BCKDHB (Branched chain keto acid dehydrogenase E1 subunit beta) in Oryctolagus cuniculus

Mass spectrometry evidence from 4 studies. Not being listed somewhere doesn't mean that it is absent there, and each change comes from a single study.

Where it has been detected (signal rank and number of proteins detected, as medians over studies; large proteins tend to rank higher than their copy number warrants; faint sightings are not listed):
- heart left ventricle: no. 770 of 4300 (1 study)
- liver: no. 370 of 800 (3 studies, 340 to 630)
- liver (Oryctolagus cuniculus with Rabbit haemorrhagic disease virus): no. 670 of 1200 (1 study)